**Plasma membrane-enriched proteome of human SK-N-BE(2)C neuroblastoma cells (1 to 258 of 4917)**

SK-N-BE(2)C is a MYCN-amplified human neuroblastoma cell line, derived from a childhood cancer of the developing sympathetic nervous system. The cells were homogenised and their membranes separated by sucrose density-gradient ultracentrifugation to enrich plasma membrane proteins. The aim was to catalogue cell surface proteins that could serve as targets for antibody-based or cellular immunotherapies.

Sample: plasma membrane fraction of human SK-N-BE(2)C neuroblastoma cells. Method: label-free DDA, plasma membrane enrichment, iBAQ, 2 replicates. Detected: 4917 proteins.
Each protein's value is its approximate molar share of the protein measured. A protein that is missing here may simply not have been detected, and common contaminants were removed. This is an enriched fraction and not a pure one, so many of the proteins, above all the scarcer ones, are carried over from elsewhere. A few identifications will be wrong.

1. ACTG1 [P63261]: 26000 ppm, known location: cytoplasm and cytoskeleton
2. H4C1 [P62805]: 23000 ppm, known location: nucleus and chromosome
3. H2AC7/H2AC14/H2AC12/… [P20671]: 17000 ppm, known location: nucleus and chromosome
4. GNB1 [P62873]: 15000 ppm
5. CALM3/CALM2/CALM1 [P0DP25]: 14000 ppm, known location: cytoplasm and cytoskeleton
6. THY1 [P04216]: 12000 ppm, known location: cell membrane
7. GAPDH [P04406]: 11000 ppm, known location: cytoplasm and cytosol
8. H2BC14/H2BC15/H2BC9/… [Q99879]: 11000 ppm, known location: nucleus and chromosome
9. ATP5F1B [P06576]: 9400 ppm, known location: mitochondrion
10. TUBA1B [P68363]: 8500 ppm, known location: cytoplasm and cytoskeleton
11. ATP1A1 [P05023]: 8200 ppm, known location: cell membrane and basolateral cell membrane
12. H3C1/H3-4 [P68431]: 7900 ppm, known location: nucleus and chromosome
13. HSPA5 [P11021]: 6800 ppm, known location: endoplasmic reticulum and melanosome
14. PHB1 [P35232]: 6700 ppm, known location: mitochondrion and nucleus
15. VDAC1 [P21796]: 6500 ppm, known location: mitochondrion and cell membrane
16. GNG2 [P59768]: 5800 ppm, known location: cell membrane
17. ATP5F1A [P25705]: 5700 ppm, known location: mitochondrion and cell membrane
18. PSAP [P07602]: 5600 ppm, known location: lysosome and secreted
19. PDIA6 [Q15084]: 5500 ppm, known location: endoplasmic reticulum and cell membrane
20. TUBB2B [Q9BVA1]: 5500 ppm, known location: cytoplasm and cytoskeleton
21. PPIA [P62937]: 5300 ppm, known location: cytoplasm and secreted
22. SLC25A6 [P12236]: 5300 ppm, known location: mitochondrion and membrane
23. CFL1 [P23528]: 5300 ppm, known location: nucleus and cytoplasm
24. CANX [P27824]: 5100 ppm, known location: endoplasmic reticulum and mitochondrion
25. RAB10 [P61026]: 4900 ppm, known location: cytoplasmic vesicle membrane and Golgi
26. VDAC2 [P45880]: 4800 ppm, known location: mitochondrion and membrane
27. RAP1B/RAP1BL [P61224]: 4800 ppm, known location: cell membrane and cytoplasm
28. ATP1B3 [P54709]: 4800 ppm, known location: apical cell membrane and basolateral cell membrane
29. BSG [P35613]: 4500 ppm, known location: melanosome and cell membrane
30. GNG4 [P50150]: 4500 ppm, known location: cell membrane
31. ATP1B1 [P05026]: 4400 ppm, known location: cell membrane and apical cell membrane
32. RAB6A [P20340]: 4200 ppm, known location: Golgi and cytoplasmic vesicle
33. HSP90B1 [P14625]: 4200 ppm, known location: endoplasmic reticulum and sarcoplasmic reticulum lumen
34. GNAO1 [P09471]: 4200 ppm, known location: cell membrane and membrane
35. COX7A2 [P14406]: 4100 ppm, known location: mitochondrion
36. RAB7A [P51149]: 4100 ppm, known location: cytoplasmic vesicle and phagosome membrane
37. LGALS1 [P09382]: 3600 ppm, known location: secreted and extracellular space
38. HSPD1 [P10809]: 3500 ppm, known location: mitochondrion
39. RAC1 [P63000]: 3500 ppm, known location: cell membrane and melanosome
40. LYN [P07948]: 3500 ppm, known location: cell membrane and nucleus
41. LRRC59 [Q96AG4]: 3500 ppm, known location: microsome membrane and endoplasmic reticulum
42. PHB2 [Q99623]: 3500 ppm, known location: mitochondrion and cytoplasm
43. TFRC [P02786]: 3500 ppm, known location: cell membrane and melanosome
44. PPIB [P23284]: 3400 ppm, known location: virion and endoplasmic reticulum
45. RPLP2 [P05387]: 3400 ppm
46. SLC1A5 [Q15758]: 3400 ppm, known location: cell membrane and melanosome
47. EEF1A1/EEF1A1P5 [P68104]: 3400 ppm, known location: cytoplasm and nucleus
48. RPN2 [P04844]: 3400 ppm, known location: endoplasmic reticulum
49. HSP90AB1 [P08238]: 3300 ppm, known location: cytoplasm and melanosome
50. HSPA8 [P11142]: 3200 ppm, known location: cytoplasm and melanosome
51. NDUFA5 [Q16718]: 3200 ppm, known location: mitochondrion
52. ALDOA [P04075]: 3100 ppm, known location: cytoplasm and myofibril
53. PDIA3 [P30101]: 3000 ppm, known location: endoplasmic reticulum and melanosome
54. ATP5MK [Q96IX5]: 3000 ppm, known location: mitochondrion
55. RPLP1 [P05386]: 3000 ppm
56. SCARB2 [Q14108]: 2900 ppm, known location: lysosome
57. MT-ATP6 [P00846]: 2900 ppm, known location: mitochondrion
58. RPN1 [P04843]: 2900 ppm, known location: endoplasmic reticulum and melanosome
59. GNAS [Q5JWF2]: 2800 ppm, known location: cell membrane and apical cell membrane
60. RPS27A/UBB/UBC [P62979]: 2800 ppm, known location: cytoplasm and nucleus
61. EEF1A2 [Q05639]: 2800 ppm, known location: endoplasmic reticulum
62. RPL36 [Q9Y3U8]: 2800 ppm, known location: cytoplasm and cytosol
63. CYB5R3 [P00387]: 2800 ppm, known location: endoplasmic reticulum and mitochondrion
64. YWHAE [P62258]: 2800 ppm, known location: nucleus and cytoplasm
65. ATP5PO [P48047]: 2800 ppm, known location: mitochondrion
66. GNAI2 [P04899]: 2800 ppm, known location: cytoplasm and cytoskeleton
67. TMED10 [P49755]: 2800 ppm, known location: endoplasmic reticulum and Golgi
68. GNB2 [P62879]: 2700 ppm, known location: cytoplasm and perinuclear region
69. ENO1 [P06733]: 2700 ppm, known location: cytoplasm and cell membrane
70. NME2/NME2P1 [P22392]: 2700 ppm, known location: cytoplasm and cell projection
71. YWHAZ [P63104]: 2600 ppm, known location: cytoplasm and melanosome
72. LAMTOR5 [O43504]: 2600 ppm, known location: lysosome and cytoplasm
73. RPL22 [P35268]: 2600 ppm, known location: cytoplasm
74. MYO1B [O43795]: 2600 ppm
75. NPM1 [P06748]: 2500 ppm, known location: nucleus and nucleolus
76. LAMTOR1 [Q6IAA8]: 2500 ppm, known location: lysosome and late endosome membrane
77. RPL18 [Q07020]: 2500 ppm, known location: cytoplasm and cytosol
78. LAMTOR3 [Q9UHA4]: 2400 ppm, known location: late endosome membrane
79. RPL12 [P30050]: 2400 ppm, known location: cytoplasm
80. RPL7A [P62424]: 2400 ppm, known location: cytoplasm
81. CALU [O43852]: 2300 ppm, known location: endoplasmic reticulum and Golgi
82. SCAMP3 [O14828]: 2300 ppm, known location: membrane
83. RPL4 [P36578]: 2200 ppm, known location: cytoplasm
84. DAD1 [P61803]: 2200 ppm, known location: endoplasmic reticulum
85. CALR [P27797]: 2200 ppm, known location: endoplasmic reticulum and cytoplasm
86. GNA11 [P29992]: 2200 ppm, known location: cell membrane and cytoplasm
87. SLC2A1 [P11166]: 2200 ppm, known location: cell membrane and melanosome
88. COX5A [P20674]: 2100 ppm, known location: mitochondrion
89. SLC16A1 [P53985]: 2100 ppm, known location: cell membrane and basolateral cell membrane
90. NDUFA4 [O00483]: 2100 ppm, known location: mitochondrion
91. RPL10A [P62906]: 2100 ppm, known location: cytoplasm
92. SLC3A2 [P08195]: 2100 ppm, known location: apical cell membrane and cell membrane
93. VAMP3 [Q15836]: 2000 ppm, known location: early endosome membrane and recycling endosome membrane
94. TMT1A [Q9H8H3]: 2000 ppm, known location: lipid droplet and endoplasmic reticulum
95. PKM [P14618]: 2000 ppm, known location: cytoplasm and nucleus
96. RPL30 [P62888]: 2000 ppm, known location: cytoplasm
97. SLC25A3 [Q00325]: 2000 ppm, known location: mitochondrion
98. ATP5PD [O75947]: 2000 ppm, known location: mitochondrion
99. CD81 [P60033]: 2000 ppm, known location: cell membrane and basolateral cell membrane
100. NCAM1 [P13591]: 2000 ppm, known location: cell membrane and secreted
101. RPS13 [P62277]: 2000 ppm, known location: cytoplasm and nucleus
102. ATP6V1G1 [O75348]: 2000 ppm, known location: apical cell membrane
103. SPCS1 [Q9Y6A9]: 2000 ppm, known location: endoplasmic reticulum
104. EBP [Q15125]: 2000 ppm, known location: endoplasmic reticulum and nucleus
105. RAB14 [P61106]: 2000 ppm, known location: recycling endosome and early endosome membrane
106. FIS1 [Q9Y3D6]: 2000 ppm, known location: mitochondrion and peroxisome
107. CNIH4 [Q9P003]: 1900 ppm, known location: membrane and endoplasmic reticulum
108. ATP2A2 [P16615]: 1900 ppm, known location: endoplasmic reticulum and sarcoplasmic reticulum membrane
109. SSR4 [P51571]: 1900 ppm, known location: endoplasmic reticulum
110. PLD3 [Q8IV08]: 1900 ppm, known location: endoplasmic reticulum and lysosome
111. L1CAM [P32004]: 1900 ppm, known location: cell membrane and cell projection
112. RPL7 [P18124]: 1900 ppm, known location: cytoplasm
113. TOMM22 [Q9NS69]: 1900 ppm, known location: mitochondrion
114. RPL13 [P26373]: 1800 ppm, known location: cytoplasm
115. CD9 [P21926]: 1800 ppm, known location: cell membrane and membrane
116. RPS9 [P46781]: 1800 ppm, known location: cytoplasm and nucleus
117. STRA6 [Q9BX79]: 1800 ppm, known location: cell membrane
118. RPS25 [P62851]: 1800 ppm, known location: cytoplasm
119. UQCRC2 [P22695]: 1700 ppm, known location: mitochondrion
120. RPS8 [P62241]: 1700 ppm, known location: cytoplasm and membrane
121. GNAQ [P50148]: 1700 ppm, known location: cell membrane and Golgi
122. ATP5MF [P56134]: 1600 ppm, known location: mitochondrion
123. LDHB [P07195]: 1600 ppm, known location: cytoplasm and mitochondrion
124. GNB4 [Q9HAV0]: 1600 ppm
125. SEPTIN2 [Q15019]: 1600 ppm, known location: cytoplasm and cytoskeleton
126. RPL27A [P46776]: 1600 ppm, known location: cytoplasm
127. RALA [P11233]: 1600 ppm, known location: cell membrane and cleavage furrow
128. ATP5ME [P56385]: 1600 ppm, known location: mitochondrion
129. YWHAQ [P27348]: 1600 ppm, known location: cytoplasm
130. RAB11A [P62491]: 1600 ppm, known location: cell membrane and endosome membrane
131. CHGA [P10645]: 1600 ppm, known location: secreted and cytoplasmic vesicle
132. CYB561 [P49447]: 1500 ppm, known location: cytoplasmic vesicle and secretory vesicle
133. SURF4 [O15260]: 1500 ppm, known location: endoplasmic reticulum and Golgi
134. YWHAG [P61981]: 1500 ppm, known location: cytoplasm and cytosol
135. H1-2 [P16403]: 1500 ppm, known location: nucleus and chromosome
136. PGK1 [P00558]: 1500 ppm, known location: cytoplasm and cytosol
137. SFXN1 [Q9H9B4]: 1500 ppm, known location: mitochondrion
138. EEF2 [P13639]: 1500 ppm, known location: cytoplasm and nucleus
139. MIF [P14174]: 1400 ppm, known location: secreted and cytoplasm
140. SLC25A5 [P05141]: 1400 ppm, known location: mitochondrion and membrane
141. RAB5C [P51148]: 1400 ppm, known location: cell membrane and early endosome membrane
142. TMEM33 [P57088]: 1400 ppm, known location: endoplasmic reticulum and melanosome
143. RPL19 [P84098]: 1400 ppm, known location: cytoplasm
144. PRDX1 [Q06830]: 1400 ppm, known location: cytoplasm and melanosome
145. ATP1A3 [P13637]: 1400 ppm, known location: cell membrane
146. RHOA/RHOC [P61586]: 1300 ppm, known location: cell membrane and cytoplasm
147. LAMTOR4 [Q0VGL1]: 1300 ppm, known location: lysosome
148. RPL27 [P61353]: 1300 ppm, known location: cytoplasm and cytosol
149. TUBB [P07437]: 1300 ppm, known location: cytoplasm and cytoskeleton
150. ABCB1 [P08183]: 1300 ppm, known location: cell membrane and apical cell membrane
151. RPL10 [P27635]: 1300 ppm, known location: cytoplasm
152. CYB5A [P00167]: 1300 ppm, known location: endoplasmic reticulum and microsome membrane
153. FXYD6 [Q9H0Q3]: 1300 ppm, known location: cell membrane
154. NSG2 [Q9Y328]: 1300 ppm, known location: membrane and Golgi
155. SLC25A13 [Q9UJS0]: 1300 ppm, known location: mitochondrion
156. SEC22B [O75396]: 1300 ppm, known location: endoplasmic reticulum and Golgi
157. SLC5A6 [Q9Y289]: 1300 ppm, known location: cell membrane and apical cell membrane
158. SRPRB [Q9Y5M8]: 1200 ppm, known location: endoplasmic reticulum
159. RPL11 [P62913]: 1200 ppm, known location: nucleus and nucleolus
160. UCHL1 [P09936]: 1200 ppm, known location: cytoplasm and endoplasmic reticulum
161. NDUFS3 [O75489]: 1200 ppm, known location: mitochondrion
162. RAB2A [P61019]: 1200 ppm, known location: endoplasmic reticulum and melanosome
163. SLC39A14 [Q15043]: 1200 ppm, known location: cell membrane and apical cell membrane
164. ATP6V1A [P38606]: 1200 ppm, known location: cytoplasm and cytosol
165. LMAN1 [P49257]: 1200 ppm, known location: endoplasmic reticulum and Golgi
166. UQCRH/UQCRHL [P07919]: 1200 ppm, known location: mitochondrion
167. RPL23A [P62750]: 1200 ppm, known location: cytoplasm and nucleus
168. ATP6V0D1 [P61421]: 1200 ppm, known location: membrane and lysosome
169. SCAMP1 [O15126]: 1200 ppm, known location: Golgi and recycling endosome membrane
170. NDUFA13 [Q9P0J0]: 1200 ppm, known location: mitochondrion and nucleus
171. RPS6 [P62753]: 1200 ppm, known location: cytoplasm and nucleus
172. RAB1A [P62820]: 1200 ppm, known location: Golgi and endoplasmic reticulum
173. MTCH2 [Q9Y6C9]: 1200 ppm, known location: mitochondrion
174. RPLP0/RPLP0P6 [P05388]: 1200 ppm, known location: nucleus and cytoplasm
175. RPS12 [P25398]: 1200 ppm, known location: cytoplasm and nucleus
176. PGRMC2 [O15173]: 1200 ppm, known location: membrane and nucleus
177. ATP6V1B2 [P21281]: 1200 ppm, known location: apical cell membrane and melanosome
178. FLOT2 [Q14254]: 1200 ppm, known location: cell membrane and membrane
179. CTNNA1 [P35221]: 1200 ppm, known location: cytoplasm and cytoskeleton
180. GNG12 [Q9UBI6]: 1200 ppm, known location: cell membrane
181. GSTP1 [P09211]: 1200 ppm, known location: cytoplasm and mitochondrion
182. PFN1 [P07737]: 1200 ppm, known location: cytoplasm and cytoskeleton
183. RPL31 [P62899]: 1200 ppm, known location: cytoplasm
184. STT3A [P46977]: 1200 ppm, known location: endoplasmic reticulum
185. ANXA2/ANXA2P2 [P07355]: 1100 ppm, known location: secreted and extracellular space
186. MDH2 [P40926]: 1100 ppm, known location: mitochondrion
187. CISD2 [Q8N5K1]: 1100 ppm, known location: endoplasmic reticulum and mitochondrion
188. FAM162A [Q96A26]: 1100 ppm, known location: mitochondrion
189. GALNT2 [Q10471]: 1100 ppm, known location: Golgi and secreted
190. CDC42 [P60953]: 1100 ppm, known location: cell membrane and cytoplasm
191. P4HB [P07237]: 1100 ppm, known location: endoplasmic reticulum and melanosome
192. GNAI3 [P08754]: 1100 ppm, known location: cytoplasm and cell membrane
193. ATP6V1E1 [P36543]: 1100 ppm, known location: apical cell membrane and cytoplasmic vesicle
194. PRKCSH [P14314]: 1100 ppm, known location: endoplasmic reticulum
195. ARVCF [O00192]: 1100 ppm, known location: cell junction and adherens junction
196. FLOT1 [O75955]: 1100 ppm, known location: cell membrane and endosome
197. COMT [P21964]: 1100 ppm, known location: cytoplasm and cell membrane
198. COX6B1 [P14854]: 1100 ppm, known location: mitochondrion
199. RHOB [P62745]: 1100 ppm, known location: late endosome membrane and cell membrane
200. ARL6IP5 [O75915]: 1000 ppm, known location: endoplasmic reticulum and cell membrane
201. PPP1CA [P62136]: 1000 ppm, known location: cytoplasm and nucleus
202. RPS19 [P39019]: 1000 ppm, known location: cytoplasm and nucleus
203. ITM2C [Q9NQX7]: 1000 ppm, known location: lysosome and cell membrane
204. HSP90AA1 [P07900]: 1000 ppm, known location: nucleus and cytoplasm
205. RPL23 [P62829]: 1000 ppm, known location: cytoplasm
206. STMN1 [P16949]: 1000 ppm, known location: cytoplasm and cytoskeleton
207. RAB2B [Q8WUD1]: 1000 ppm, known location: cell membrane and endoplasmic reticulum
208. ATP5MG [O75964]: 1000 ppm, known location: mitochondrion
209. CKB [P12277]: 1000 ppm, known location: cytoplasm and cytosol
210. RAB35 [Q15286]: 1000 ppm, known location: cell membrane and membrane
211. PHGDH [O43175]: 990 ppm
212. CTNNA2 [P26232]: 990 ppm, known location: cell membrane and cytoplasm
213. ATP5PF [P18859]: 990 ppm, known location: mitochondrion
214. TMEM205 [Q6UW68]: 990 ppm, known location: membrane
215. ATP5F1C [P36542]: 990 ppm, known location: mitochondrion
216. LAMP1 [P11279]: 980 ppm, known location: lysosome and endosome membrane
217. HSPE1 [P61604]: 980 ppm, known location: mitochondrion
218. CTSD [P07339]: 980 ppm, known location: lysosome and melanosome
219. RPS4X [P62701]: 980 ppm, known location: cytoplasm and nucleus
220. TECR [Q9NZ01]: 980 ppm, known location: endoplasmic reticulum
221. IMMT [Q16891]: 970 ppm, known location: mitochondrion
222. TOMM70 [O94826]: 970 ppm, known location: mitochondrion
223. CTNNB1 [P35222]: 970 ppm, known location: cytoplasm and nucleus
224. MYL12A/MYL12B/MYL9 [P19105]: 960 ppm
225. TMED7 [Q9Y3B3]: 960 ppm, known location: endoplasmic reticulum and Golgi
226. ABCB6 [Q9NP58]: 960 ppm, known location: cell membrane and mitochondrion
227. PGAM1 [P18669]: 940 ppm
228. RPS5 [P46782]: 940 ppm, known location: cytoplasm and nucleus
229. ATP6V0A1 [Q93050]: 940 ppm, known location: cytoplasmic vesicle and clathrin-coated vesicle membrane
230. ERP29 [P30040]: 940 ppm, known location: endoplasmic reticulum and melanosome
231. ARHGDIA [P52565]: 930 ppm, known location: cytoplasm
232. NAP1L1 [P55209]: 930 ppm, known location: nucleus and melanosome
233. RPS3A [P61247]: 930 ppm, known location: cytoplasm and nucleus
234. NDUFA8 [P51970]: 920 ppm, known location: mitochondrion
235. ITGB1 [P05556]: 920 ppm, known location: cell membrane and cell projection
236. PRDX2 [P32119]: 920 ppm, known location: cytoplasm
237. HSPB1 [P04792]: 920 ppm, known location: cytoplasm and nucleus
238. DBH [P09172]: 920 ppm, known location: cytoplasmic vesicle and secretory vesicle lumen
239. H1-5 [P16401]: 920 ppm, known location: nucleus and chromosome
240. ATP5PB [P24539]: 910 ppm, known location: mitochondrion
241. OSTC [Q9NRP0]: 910 ppm, known location: endoplasmic reticulum and membrane
242. H3-3A [P84243]: 900 ppm, known location: nucleus and chromosome
243. RPS7 [P62081]: 900 ppm, known location: cytoplasm and cytoskeleton
244. SEPTIN7 [Q16181]: 890 ppm, known location: cytoplasm and chromosome
245. PPT1 [P50897]: 890 ppm, known location: lysosome and secreted
246. GNG10 [P50151]: 890 ppm, known location: cell membrane
247. TXN [P10599]: 870 ppm, known location: nucleus and cytoplasm
248. HNRNPA2B1 [P22626]: 870 ppm, known location: nucleus and nucleoplasm
249. RAN [P62826]: 870 ppm, known location: nucleus and cytoplasm
250. RPS28 [P62857]: 870 ppm, known location: cytoplasm and cytosol
251. TM9SF3 [Q9HD45]: 870 ppm, known location: membrane
252. COX4I1 [P13073]: 860 ppm, known location: mitochondrion
253. CCT6A [P40227]: 860 ppm, known location: cytoplasm
254. GNA13 [Q14344]: 860 ppm, known location: cell membrane and melanosome
255. COX5B [P10606]: 860 ppm, known location: mitochondrion
256. STX12 [Q86Y82]: 850 ppm, known location: endosome membrane and Golgi
257. ACSL3 [O95573]: 840 ppm, known location: mitochondrion and peroxisome
258. RPL38 [P63173]: 840 ppm, known location: cytoplasm

Heterotrimeric G-protein subunits (GNB1, GNG2, GNG4, GNAO1), Na/K-ATPase subunits (ATP1A1, ATP1B1, ATP1B3), THY1, basigin and the transferrin receptor rank high, as expected for a surface membrane preparation. Histones, mitochondrial ATP synthase and ER chaperones are also abundant, so this is an enriched rather than pure plasma membrane fraction.